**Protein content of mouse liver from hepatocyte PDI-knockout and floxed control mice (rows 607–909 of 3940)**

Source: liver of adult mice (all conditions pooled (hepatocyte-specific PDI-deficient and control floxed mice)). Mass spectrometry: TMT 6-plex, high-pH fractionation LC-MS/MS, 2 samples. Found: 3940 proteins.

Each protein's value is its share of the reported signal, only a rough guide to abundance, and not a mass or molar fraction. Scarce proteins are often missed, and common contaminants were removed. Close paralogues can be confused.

rank	gene	name	abundance (%)
607	Gart	Trifunctional purine biosynthetic protein adenosine-3	0.043
608	Afg3l2	Mitochondrial inner membrane m-AAA protease component AFG3L2	0.043
609	Cyp2c50	Cytochrome P450 2C50	0.043
610	Psmd13	26S proteasome non-ATPase regulatory subunit 13	0.043
611	Vps35	Vacuolar protein sorting-associated protein 35	0.043
612	Hnrnpa3	Heterogeneous nuclear ribonucleoprotein A3	0.043
613	Gpt2	Alanine aminotransferase 2	0.043
614	Eif3c	Eukaryotic translation initiation factor 3 subunit C	0.043
615	Anxa2	Annexin A2	0.043
616	Psmd3	26S proteasome non-ATPase regulatory subunit 3	0.043
617	Apoa1	Apolipoprotein A-I	0.043
618	Apeh	Acylamino-acid-releasing enzyme	0.042
619	Prxl2a	Peroxiredoxin-like 2A	0.042
620	Clybl	Citramalyl-CoA lyase, mitochondrial	0.042
621	Dcxr	L-xylulose reductase	0.042
622	Cfb	Complement factor B	0.042
623	Txnrd1	Thioredoxin reductase 1, cytoplasmic	0.042
624	Pzp	Pregnancy zone protein	0.042
625	Ctsd	Cathepsin D	0.042
626	Ddah1	N(G),N(G)-dimethylarginine dimethylaminohydrolase 1	0.042
627	FAM120A	Constitutive coactivator of PPAR-gamma-like protein 1	0.042
628	Eif3j1/Eif3j2	Eukaryotic translation initiation factor 3 subunit J-A	0.042
629	Gphn	Gephyrin	0.042
630	Cyp3a13	Cytochrome P450 3A13	0.042
631	Serbp1	SERPINE1 mRNA-binding protein 1	0.042
632	Atad3a	ATPase family AAA domain-containing protein 3A	0.042
633	Iars1	Isoleucine--tRNA ligase, cytoplasmic	0.042
634	Arf5	ADP-ribosylation factor 5	0.042
635	Phyh	Phytanoyl-CoA dioxygenase, peroxisomal	0.041
636	Rpl13a	Large ribosomal subunit protein uL13	0.041
637	Entpd5	Ectonucleoside triphosphate diphosphohydrolase 5	0.041
638	Hars1	Histidine--tRNA ligase, cytoplasmic	0.041
639	Esd	S-formylglutathione hydrolase	0.041
640	Spcs2	Signal peptidase complex subunit 2	0.041
641	Srp54	Signal recognition particle subunit SRP54	0.041
642	Fermt2	Fermitin family homolog 2	0.041
643	Slc25a12	Electrogenic aspartate/glutamate antiporter SLC25A12, mitochondrial	0.041
644	Eif5b	Eukaryotic translation initiation factor 5B	0.041
645	Cyp2b9	Cytochrome P450 2B9	0.041
646	Lonp2	Lon protease homolog 2, peroxisomal	0.041
647	Cyp4f14	Leukotriene-B4 omega-hydroxylase 3	0.041
648	Rps3	Small ribosomal subunit protein uS3	0.04
649	Ndufa4	Cytochrome c oxidase subunit NDUFA4	0.04
650	Srp68	Signal recognition particle subunit SRP68	0.04
651	Sfxn1	Sideroflexin-1	0.04
652	Lactb	Serine beta-lactamase-like protein LACTB, mitochondrial	0.04
653	Akr1c13	Aldo-keto reductase family 1 member C13	0.04
654	Baat	Bile acid-CoA:amino acid N-acyltransferase	0.04
655	Gclc	Glutamate--cysteine ligase catalytic subunit	0.04
656	Bag3	BAG family molecular chaperone regulator 3	0.04
657	Thrap3	Thyroid hormone receptor-associated protein 3	0.04
658	Lasp1	LIM and SH3 domain protein 1	0.04
659	Psmc4	26S proteasome regulatory subunit 6B	0.039
660	Pdxk	Pyridoxal kinase	0.039
661	Scfd1	Sec1 family domain-containing protein 1	0.039
662	Mocos	Molybdenum cofactor sulfurase	0.039
663	Manf	Mesencephalic astrocyte-derived neurotrophic factor	0.039
664	Plaa	Phospholipase A-2-activating protein	0.039
665	Ifi204	Interferon-activable protein 204	0.039
666	Rps16	Small ribosomal subunit protein uS9	0.039
667	St13	Hsc70-interacting protein	0.039
668	Ndufs6	NADH dehydrogenase [ubiquinone] iron-sulfur protein 6, mitochondrial	0.039
669	Prpf40a	Pre-mRNA-processing factor 40 homolog A	0.039
670	Nit1	Deaminated glutathione amidase	0.039
671	Stard10	START domain-containing protein 10	0.039
672	Nampt	Nicotinamide phosphoribosyltransferase	0.039
673	Apool	MICOS complex subunit Mic27	0.039
674	Rps24	Small ribosomal subunit protein eS24	0.039
675	Eef1d	Elongation factor 1-delta	0.039
676	Plpbp	Pyridoxal phosphate homeostasis protein	0.039
677	Aldh3a2	Aldehyde dehydrogenase family 3 member A2	0.039
678	Acot12	Acetyl-coenzyme A thioesterase	0.039
679	Cyp2c70	Cytochrome P450 2C70	0.038
680	Scpep1	Retinoid-inducible serine carboxypeptidase	0.038
681	Isoc2a	Isochorismatase domain-containing protein 2A	0.038
682	Gstm6	Glutathione S-transferase Mu 6	0.038
683	Efhd2	EF-hand domain-containing protein D2	0.038
684	Plxnb2	Plexin-B2	0.038
685	Cyc1	Cytochrome c1, heme protein, mitochondrial	0.038
686	Gcat	2-amino-3-ketobutyrate coenzyme A ligase, mitochondrial	0.038
687	Trim28	Transcription intermediary factor 1-beta	0.038
688	Echdc1	Ethylmalonyl-CoA decarboxylase	0.038
689	Hnrnpc	Heterogeneous nuclear ribonucleoproteins C1/C2	0.038
690	Ptges3	Prostaglandin E synthase 3	0.038
691	Amt	Aminomethyltransferase, mitochondrial	0.038
692	Rab2a/Rab2b	Ras-related protein Rab-2A	0.038
693	Letm1	Mitochondrial proton/calcium exchanger protein	0.038
694	Ndufa13	NADH dehydrogenase [ubiquinone] 1 alpha subcomplex subunit 13	0.037
695	Sqor	Sulfide:quinone oxidoreductase, mitochondrial	0.037
696	Usp9x	Ubiquitin carboxyl-terminal hydrolase 9X	0.037
697	Macf1	Microtubule-actin cross-linking factor 1, isoforms 1/2/3/4	0.037
698	Septin7	Septin-7	0.037
699	Fkbp2	Peptidyl-prolyl cis-trans isomerase FKBP2	0.037
700	H4c1	Histone H4	0.037
701	Rab10	Ras-related protein Rab-10	0.037
702	Farsa	Phenylalanine--tRNA ligase alpha subunit	0.037
703	Gspt1/Gspt2	Eukaryotic peptide chain release factor GTP-binding subunit ERF3A	0.037
704	Slc25a1	Tricarboxylate transport protein, mitochondrial	0.037
705	Coq8a	Atypical kinase COQ8A, mitochondrial	0.037
706	Thnsl2	Threonine synthase-like 2	0.037
707	Adhfe1	Hydroxyacid-oxoacid transhydrogenase, mitochondrial	0.037
708	Cp	Ceruloplasmin	0.037
709	Pdia5	Protein disulfide-isomerase A5	0.037
710	Iqgap1	Ras GTPase-activating-like protein IQGAP1	0.037
711	Prpf8	Pre-mRNA-processing-splicing factor 8	0.037
712	Dhrs4	Dehydrogenase/reductase SDR family member 4	0.037
713	Upf1	Regulator of nonsense transcripts 1	0.037
714	Usp5	Ubiquitin carboxyl-terminal hydrolase 5	0.037
715	Creld2	Protein disulfide isomerase Creld2	0.037
716	Rab1b	Ras-related protein Rab-1B	0.037
717	Cdc42bpb	Serine/threonine-protein kinase MRCK beta	0.037
718	Tmt1b	Thiol S-methyltransferase TMT1B	0.037
719	Vapb	Vesicle-associated membrane protein-associated protein B	0.036
720	Pafah2	Platelet-activating factor acetylhydrolase 2, cytoplasmic	0.036
721	Diaph1	Protein diaphanous homolog 1	0.036
722	Pygb	Glycogen phosphorylase, brain form	0.036
723	Adss2	Adenylosuccinate synthetase isozyme 2	0.036
724	Cdc37	Hsp90 co-chaperone Cdc37	0.036
725	Vps13c	Intermembrane lipid transfer protein VPS13C	0.036
726	Aacs	Acetoacetyl-CoA synthetase	0.036
727	Prkcsh	Glucosidase 2 subunit beta	0.036
728	Dnaja1	DnaJ homolog subfamily A member 1	0.036
729	Dglucy	D-glutamate cyclase, mitochondrial	0.036
730	Naxe	NAD(P)H-hydrate epimerase	0.036
731	Rnpep	Aminopeptidase B	0.036
732	Dlst	Dihydrolipoyllysine-residue succinyltransferase component of 2-oxoglutarate dehydrogenase complex, mitochondrial	0.036
733	H6pd	GDH/6PGL endoplasmic bifunctional protein	0.036
734	Dnaja2	DnaJ homolog subfamily A member 2	0.036
735	Lrrfip1	Leucine-rich repeat flightless-interacting protein 1	0.036
736	Ppp2r1a	Serine/threonine-protein phosphatase 2A 65 kDa regulatory subunit A alpha isoform	0.036
737	Rpl12	Large ribosomal subunit protein uL11	0.035
738	Akr1b1	Aldo-keto reductase family 1 member B1	0.035
739	Srsf1	Serine/arginine-rich splicing factor 1	0.035
740	Clint1	Clathrin interactor 1	0.035
741	Rangap1	Ran GTPase-activating protein 1	0.035
742	Eif3l	Eukaryotic translation initiation factor 3 subunit L	0.035
743	Rad23b	UV excision repair protein RAD23 homolog B	0.035
744	Lmnb1	Lamin-B1	0.035
745	Pcbp1	Poly(rC)-binding protein 1	0.035
746	Cenpv	Centromere protein V	0.035
747	Hykk	Hydroxylysine kinase	0.035
748	Anxa7	Annexin A7	0.035
749	Myl9/Myl12b	Myosin regulatory light polypeptide 9	0.035
750	Tmem214	Transmembrane protein 214	0.035
751	Kyat1	Kynurenine--oxoglutarate transaminase 1	0.035
752	Jup	Junction plakoglobin	0.035
753	Abcc3	ATP-binding cassette sub-family C member 3	0.035
754	Erlin2	Erlin-2	0.035
755	Erp44	Endoplasmic reticulum resident protein 44	0.035
756	Itga1	Integrin alpha-1	0.035
757	Tdo2	Tryptophan 2,3-dioxygenase	0.035
758	Nsfl1c	NSFL1 cofactor p47	0.035
759	Eif2s2	Eukaryotic translation initiation factor 2 subunit 2	0.035
760	Hnrnpa1	Heterogeneous nuclear ribonucleoprotein A1	0.035
761	Naprt	Nicotinate phosphoribosyltransferase	0.035
762	Etf1	Eukaryotic peptide chain release factor subunit 1	0.035
763	Rps6	Small ribosomal subunit protein eS6	0.034
764	Ap2b1	AP-2 complex subunit beta	0.034
765	Tjp2	Tight junction protein 2	0.034
766	Gclm	Glutamate--cysteine ligase regulatory subunit	0.034
767	Gss	Glutathione synthetase	0.034
768	Gmps	GMP synthase [glutamine-hydrolyzing]	0.034
769	Psma1	Proteasome subunit alpha type-1	0.034
770	Asph	Aspartyl/asparaginyl beta-hydroxylase	0.034
771	Hnrnph2	Heterogeneous nuclear ribonucleoprotein H2	0.034
772	Scly	Selenocysteine lyase	0.034
773	Decr2	Peroxisomal 2,4-dienoyl-CoA reductase [(3E)-enoyl-CoA-producing]	0.034
774	Rbm14	RNA-binding protein 14	0.034
775	Hsd17b11	Estradiol 17-beta-dehydrogenase 11	0.034
776	Bbox1	Gamma-butyrobetaine dioxygenase	0.034
777	Acsm3	Acyl-coenzyme A synthetase ACSM3, mitochondrial	0.034
778	Atp6v1a	V-type proton ATPase catalytic subunit A	0.034
779	Pmm2	Phosphomannomutase 2	0.034
780	Ddost	Dolichyl-diphosphooligosaccharide--protein glycosyltransferase 48 kDa subunit	0.034
781	Psmc1	26S proteasome regulatory subunit 4	0.034
782	Gstp1/Gstp2	Glutathione S-transferase P 1	0.034
783	Eef1b	Elongation factor 1-beta	0.034
784	Vwa5a	von Willebrand factor A domain-containing protein 5A	0.034
785	Hnrnpab	Heterogeneous nuclear ribonucleoprotein A/B	0.034
786	Sgpl1	Sphingosine-1-phosphate lyase 1	0.034
787	Psma3	Proteasome subunit alpha type-3	0.034
788	G6pdx	Glucose-6-phosphate 1-dehydrogenase X	0.033
789	Ywhah	14-3-3 protein eta	0.033
790	Acad10	Acyl-CoA dehydrogenase family member 10	0.033
791	Rhoa	Transforming protein RhoA	0.033
792	Nudc	Nuclear migration protein nudC	0.033
793	Tcp1	T-complex protein 1 subunit alpha	0.033
794	Lipa	Lysosomal acid lipase/cholesteryl ester hydrolase	0.033
795	Kif5b	Kinesin-1 heavy chain	0.033
796	Hsdl2	Hydroxysteroid dehydrogenase-like protein 2	0.033
797	Sugt1	Protein SGT1 homolog	0.033
798	Cox6b1	Cytochrome c oxidase subunit 6B1	0.033
799	Cyp4v2	Cytochrome P450 4V2	0.033
800	Prdx2	Peroxiredoxin-2	0.033
801	Tardbp	TAR DNA-binding protein 43	0.033
802	Ndufs3	NADH dehydrogenase [ubiquinone] iron-sulfur protein 3, mitochondrial	0.033
803	Rps8	Small ribosomal subunit protein eS8	0.033
804	Kng1	Kininogen-1	0.033
805	Eif4b	Eukaryotic translation initiation factor 4B	0.033
806	Pbld1	Phenazine biosynthesis-like domain-containing protein 1	0.033
807	Aox1	Aldehyde oxidase 1	0.033
808	Cttn	Src substrate cortactin	0.033
809	Gbe1	1,4-alpha-glucan-branching enzyme	0.033
810	Lactb2	Endoribonuclease LACTB2	0.033
811	Mtrex	Exosome RNA helicase MTR4	0.033
812	Hmgb1	High mobility group protein B1	0.033
813	Ndufa9	NADH dehydrogenase [ubiquinone] 1 alpha subcomplex subunit 9, mitochondrial	0.032
814	Col14a1	Collagen alpha-1(XIV) chain	0.032
815	Hspa4l	Heat shock 70 kDa protein 4L	0.032
816	Ssb	Lupus La protein homolog	0.032
817	Myo6	Unconventional myosin-VI	0.032
818	Rpl10a	Large ribosomal subunit protein uL1	0.032
819	Slc25a11	Mitochondrial 2-oxoglutarate/malate carrier protein	0.032
820	Csad	Cysteine sulfinic acid decarboxylase	0.032
821	Pmpca	Mitochondrial-processing peptidase subunit alpha	0.032
822	Hnrnph1	Heterogeneous nuclear ribonucleoprotein H	0.032
823	Myo1c	Unconventional myosin-Ic	0.032
824	Pebp1	Phosphatidylethanolamine-binding protein 1	0.032
825	Glrx3	Glutaredoxin-3	0.032
826	Fus	RNA-binding protein FUS	0.032
827	Ywhaq	14-3-3 protein theta	0.032
828	Hnrnpk	Heterogeneous nuclear ribonucleoprotein K	0.032
829	Cyp2j5	Cytochrome P450 2J5	0.031
830	Tln2	Talin-2	0.031
831	Agmat	Guanidino acid hydrolase, mitochondrial	0.031
832	Sec61b	Protein transport protein Sec61 subunit beta	0.031
833	Naa15	N-alpha-acetyltransferase 15, NatA auxiliary subunit	0.031
834	Dnm2	Dynamin-2	0.031
835	Rpl10/Rpl10l	Large ribosomal subunit protein uL16	0.031
836	Rpl26	Large ribosomal subunit protein uL24	0.031
837	Ap2m1	AP-2 complex subunit mu	0.031
838	Vdac3	Non-selective voltage-gated ion channel VDAC3	0.031
839	Sfxn2	Sideroflexin-2	0.031
840	Snrnp200	U5 small nuclear ribonucleoprotein 200 kDa helicase	0.031
841	Pnpla8	Calcium-independent phospholipase A2-gamma	0.031
842	Eif3h	Eukaryotic translation initiation factor 3 subunit H	0.031
843	Cyp2b10	Cytochrome P450 2B10	0.031
844	Alcam	CD166 antigen	0.031
845	Gbp2	Guanylate-binding protein 2	0.031
846	Sarnp	SAP domain-containing ribonucleoprotein	0.031
847	Rpl32	Large ribosomal subunit protein eL32	0.031
848	Fgb	Fibrinogen beta chain	0.031
849	Rps13	Small ribosomal subunit protein uS15	0.031
850	Rpl9	Large ribosomal subunit protein uL6	0.031
851	Atg7	Ubiquitin-like modifier-activating enzyme ATG7	0.031
852	Lman1	Protein ERGIC-53	0.031
853	Rps14	Small ribosomal subunit protein uS11	0.031
854	Rps12	Small ribosomal subunit protein eS12	0.031
855	Acad9	Complex I assembly factor ACAD9, mitochondrial	0.031
856	Zc3hav1	Zinc finger CCCH-type antiviral protein 1	0.031
857	Strap	Serine-threonine kinase receptor-associated protein	0.031
858	Tmod3	Tropomodulin-3	0.03
859	Fahd1	Oxaloacetate tautomerase FAHD1, mitochondrial	0.03
860	Stard5	StAR-related lipid transfer protein 5	0.03
861	Aldh5a1	Succinate-semialdehyde dehydrogenase, mitochondrial	0.03
862	Snx5	Sorting nexin-5	0.03
863	Sdf2l1	Stromal cell-derived factor 2-like protein 1	0.03
864	Abcf1	ATP-binding cassette sub-family F member 1	0.03
865	Ap1g1	AP-1 complex subunit gamma-1	0.03
866	Dhdh	Trans-1,2-dihydrobenzene-1,2-diol dehydrogenase	0.03
867	Sorbs1	Sorbin and SH3 domain-containing protein 1	0.03
868	Rigi	Antiviral innate immune response receptor RIG-I	0.03
869	Epn1	Epsin-1	0.03
870	Epb41	Protein 4.1	0.03
871	Ufl1	E3 UFM1-protein ligase 1	0.03
872	Yars1	Tyrosine--tRNA ligase, cytoplasmic	0.03
873	Srpra	Signal recognition particle receptor subunit alpha	0.03
874	Usp15	Ubiquitin carboxyl-terminal hydrolase 15	0.03
875	Abca6	ATP-binding cassette sub-family A member 6	0.03
876	Eps8l2	Epidermal growth factor receptor kinase substrate 8-like protein 2	0.03
877	Psme2	Proteasome activator complex subunit 2	0.029
878	Cyfip1/Cyfip2	Cytoplasmic FMR1-interacting protein 1	0.029
879	Htatip2	Protein HTATIP2	0.029
880	Smc3	Structural maintenance of chromosomes protein 3	0.029
881	Prdx4	Peroxiredoxin-4	0.029
882	H2ax	Histone H2AX	0.029
883	Gsr	Glutathione reductase, mitochondrial	0.029
884	Ap2a1	AP-2 complex subunit alpha-1	0.029
885	Psmd12	26S proteasome non-ATPase regulatory subunit 12	0.029
886	Tnc	Tenascin	0.029
887	Cyp3a41a	Cytochrome P450 3A41	0.029
888	Col1a1	Collagen alpha-1(I) chain	0.029
889	Arpc2	Actin-related protein 2/3 complex subunit 2	0.029
890	Ctsz	Cathepsin Z	0.029
891	Coro1c	Coronin-1C	0.029
892	Gstm3	Glutathione S-transferase Mu 3	0.029
893	Sec23b	Protein transport protein Sec23B	0.029
894	Hnrnpul2	Heterogeneous nuclear ribonucleoprotein U-like protein 2	0.029
895	Erc1	ELKS/Rab6-interacting/CAST family member 1	0.029
896	Scrn2	Secernin-2	0.029
897	Top1	DNA topoisomerase 1	0.029
898	Xylb	Xylulose kinase	0.029
899	Mettl26	Methyltransferase-like 26	0.029
900	Iah1	Isoamyl acetate-hydrolyzing esterase 1 homolog	0.029
901	Mrps9	Small ribosomal subunit protein uS9m	0.029
902	Tnks1bp1	182 kDa tankyrase-1-binding protein	0.029
903	Ddi2	Protein DDI1 homolog 2	0.029
904	Usp14	Ubiquitin carboxyl-terminal hydrolase 14	0.029
905	Fgg	Fibrinogen gamma chain	0.029
906	Nmt1	Glycylpeptide N-tetradecanoyltransferase 1	0.029
907	Snrpd3	Small nuclear ribonucleoprotein Sm D3	0.029
908	Septin9	Septin-9	0.028
909	Pmpcb	Mitochondrial-processing peptidase subunit beta	0.028